# LOC100527071, VOC domain-containing protein in Glycine max

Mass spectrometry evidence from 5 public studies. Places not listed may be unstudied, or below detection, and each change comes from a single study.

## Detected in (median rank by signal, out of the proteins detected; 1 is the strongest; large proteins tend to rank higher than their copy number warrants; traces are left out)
- alternative protein food | no. 320 of 4300 (1 study)
- seed | no. 360 of 3500 (1 study)
- tofu | no. 350 of 1300 (1 study)
- radicle | no. 820 of 3100 (1 study)
- root | no. 2000 of 5500 (1 study)

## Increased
- 50 mM CaCl2 vs water, in radicles of germinating soybean seeds: 2.7× (n=3)
- flooding (2 days) vs non-flooded, in wild type, in roots including hypocotyl of 4-day-old soybean seedlings, cultivar Enrei: 1.6× (n=3)
- flooding (2 days) vs non-flooded, in mutant line, in roots including hypocotyl of 4-day-old soybean seedlings, flooding-tolerant mutant line: 1.7× (n=3)